Protein transport protein Sec61 subunit beta (SEC61B) in Equus caballus

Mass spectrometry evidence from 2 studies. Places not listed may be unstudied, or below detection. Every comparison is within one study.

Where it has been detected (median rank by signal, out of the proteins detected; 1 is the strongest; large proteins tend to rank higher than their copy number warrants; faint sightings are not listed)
deep digital flexor tendon  no. 1000 of 3900 (1 study)
common digital extensor tendon  no. 1100 of 3800 (1 study)
superficial digital flexor tendon  no. 1300 of 4600 (1 study)
myofibroblasts  no. 1600 of 3200 (1 study)